# phat-7, PHAryngeal gland Toxin-related, Caenorhabditis elegans [O16226]

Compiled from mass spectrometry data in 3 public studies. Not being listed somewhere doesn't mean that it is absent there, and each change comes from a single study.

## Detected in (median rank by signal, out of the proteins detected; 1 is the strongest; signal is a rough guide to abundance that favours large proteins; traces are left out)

adult worm  rank 1300 of 2100 (1 study)
whole animal  rank 3000 of 4700 (2 studies, 2800 to 3300)

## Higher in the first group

single whole adult Caenorhabditis elegans worms; adult day 10 vs adult day 5: 1.8x (n=10)